**KRR1 KRR1 small subunit processome component, Sus scrofa**

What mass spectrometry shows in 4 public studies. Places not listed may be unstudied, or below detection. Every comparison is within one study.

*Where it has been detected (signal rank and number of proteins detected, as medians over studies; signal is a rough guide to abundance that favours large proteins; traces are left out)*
• pancreatic ductal organoids — no. 2000 of 8300 (1 study)
• pancreas — no. 2400 of 6900 (1 study)
• proximal colon — no. 1800 of 3500 (1 study)
• anterior pituitary cells — no. 4100 of 6400 (1 study)